# Xenopus laevis sox3-b Transcription factor Sox-3-B [Q5FWM3]

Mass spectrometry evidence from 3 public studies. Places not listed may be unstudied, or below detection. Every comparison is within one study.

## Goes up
UV-C irradiated DNA vs untreated DNA [sperm chromatin re-isolated from Xenopus laevis egg extract]: 1.6-fold (n=4)
Polk depletion vs mock depletion, on UV-C treated sperm chromatin [chromatin-bound proteins from sperm chromatin incubated in Xenopus laevis egg extract]: 1.6-fold (n=4)

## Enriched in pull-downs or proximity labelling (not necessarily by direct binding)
DNA beads vs control [DNA-bead pull-downs from Xenopus laevis egg extract]: 2.8-fold (n=4)